TRIM63, tripartite motif containing 63 in Sus scrofa [ENSSSCP00000019325]

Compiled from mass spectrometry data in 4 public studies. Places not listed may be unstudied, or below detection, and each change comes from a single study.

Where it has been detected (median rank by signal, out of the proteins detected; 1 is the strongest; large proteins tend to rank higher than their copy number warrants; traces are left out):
- longissimus dorsi muscle — #2100 of 5100 (1 study)
- skeletal muscle — #2100 of 3000 (1 study)
- heart left ventricle — #2300 of 3500 (1 study)
- right ventricle — #3200 of 5000 (1 study)
- left ventricle — #3300 of 5000 (1 study)
- right atrium — #3500 of 5200 (1 study)

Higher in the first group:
- 6 months vs 0 months old, small-body Lijiang pigs, in longissimus dorsi muscle of small-body Lijiang pigs: 3.6x (n=3)